== Hsp90 co-chaperone Cdc37 (CDC37) in Macaca mulatta ==

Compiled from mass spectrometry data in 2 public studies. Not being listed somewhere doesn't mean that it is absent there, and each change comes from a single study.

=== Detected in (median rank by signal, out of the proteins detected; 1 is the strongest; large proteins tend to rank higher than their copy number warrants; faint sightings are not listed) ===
spleen [no. 660 of 6400 (1 study)]
hypothalamus [no. 700 of 6100 (1 study)]
fallopian tube [no. 720 of 6400 (1 study)]
ileocecum [no. 710 of 5300 (1 study)]
duodenum [no. 820 of 5900 (1 study)]
uterus [no. 750 of 4800 (1 study)]
pituitary gland [no. 1000 of 7200 (1 study)]
superior temporal gyrus [no. 960 of 6000 (1 study)]
carotid artery [no. 860 of 4500 (1 study)]
aortic arch [no. 900 of 4800 (1 study)]
liver [no. 940 of 4900 (1 study)]
skin of back [no. 990 of 5300 (1 study)]
femoral artery [no. 800 of 3500 (1 study)]
adrenal gland [no. 1200 of 7100 (1 study)]
heart [no. 800 of 3300 (1 study)]
primary visual cortex [no. 490 of 1200 (1 study)]
frontal pole [no. 1100 of 6000 (1 study)]
cecum [no. 1200 of 6500 (1 study)]
entorhinal cortex [no. 570 of 1300 (1 study)]
stomach [no. 1300 of 6600 (1 study)]
thymus [no. 1300 of 6800 (1 study)]
supramarginal gyrus [no. 1300 of 6200 (1 study)]
hippocampus [no. 1300 of 5800 (1 study)]
ovary [no. 1300 of 4400 (1 study)]
dorsolateral prefrontal cortex [no. 630 of 1100 (1 study)]
femoral vein [no. 1100 of 3300 (1 study)]
thyroid gland [no. 1400 of 5000 (1 study)]
pancreas [no. 1500 of 5300 (1 study)]
skeletal muscle [no. 1000 of 2000 (1 study)]
kidney [no. 2100 of 5900 (1 study)]
lung [no. 2500 of 6200 (1 study)]
facial skin [no. 1900 of 3400 (1 study)]